# Change in pig kidney perfusate metabolites over 4 h of normothermic perfusion after 22 h cold storage

Pig kidneys were stored for 22 h on ice in a clinical preservation solution, as donor kidneys often are, then perfused ex situ at body temperature with a red blood cell-based fluid. Perfusate after 4 h is compared with the fluid sampled before the kidney was connected.

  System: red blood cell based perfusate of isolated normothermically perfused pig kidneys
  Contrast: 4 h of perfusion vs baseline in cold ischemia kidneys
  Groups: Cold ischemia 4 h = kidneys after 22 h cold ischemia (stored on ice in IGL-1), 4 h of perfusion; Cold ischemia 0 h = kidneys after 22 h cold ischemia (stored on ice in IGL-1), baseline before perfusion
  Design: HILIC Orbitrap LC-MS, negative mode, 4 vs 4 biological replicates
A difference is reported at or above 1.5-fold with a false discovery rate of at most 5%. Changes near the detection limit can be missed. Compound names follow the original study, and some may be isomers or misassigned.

Of 19 compounds tested, 17 were higher and 1 lower in “Cold ischemia 4 h” than in “Cold ischemia 0 h”.

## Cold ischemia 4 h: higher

| compound | fold change |
| --- | --- |
| Methionine | 85x |
| Serine | 34x |
| Tryptophan | 34x |
| Threonine | 28x |
| Tyrosine | 25x |
| Asparagine | 22x |
| Phenylalanine | 21x |
| Leucine or Isoleucine | 16x |
| Proline | 15x |
| Valine | 11x |
| Alanine | 10x |
| Lactic acid | 8.6x |
| Glycine | 6.9x |
| Ornithine | 5.4x |
| Lysine | 4.2x |
| Glutamic acid | 2x |
| Arginine | 1.7x |

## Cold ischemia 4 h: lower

| compound | fold change |
| --- | --- |
| Glutamine | 6.4x |

Almost every amino acid accumulates, led by methionine, serine and tryptophan, while glutamine declines. Because red blood cells in the circuit also metabolize, part of the rise in lactate and some other metabolites may not originate from the kidney.